## Tc00.1047053506559.200 (Thioredoxin, putative), Trypanosoma cruzi

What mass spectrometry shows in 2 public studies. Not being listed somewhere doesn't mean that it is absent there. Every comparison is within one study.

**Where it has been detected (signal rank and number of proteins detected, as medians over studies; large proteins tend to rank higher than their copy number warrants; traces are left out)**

* epimastigotes | #470 of 7500 (1 study)
* amastigotes | #370 of 4700 (1 study)
* trypomastigotes | #530 of 3400 (1 study)
* cultured cells | #840 of 1900 (1 study)
* cultured cells | #960 of 1900 (1 study)